Title: A0A5F7ZGG3 – Ig-like domain-containing protein in Macaca mulatta

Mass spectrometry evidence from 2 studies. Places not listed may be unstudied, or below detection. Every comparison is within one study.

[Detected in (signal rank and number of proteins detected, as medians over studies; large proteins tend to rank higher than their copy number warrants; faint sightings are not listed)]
• seminal plasma: #870 of 1600 (1 study)

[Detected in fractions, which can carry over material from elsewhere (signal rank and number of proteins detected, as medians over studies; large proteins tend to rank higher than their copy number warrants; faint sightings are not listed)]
• amniotic fluid, depleted of abundant proteins: #360 of 1300 (1 study)

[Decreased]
• albumin-depleted amniotic fluid from pregnant rhesus macaques | gestation day 110 vs day 85 | 1.3-fold (n=7)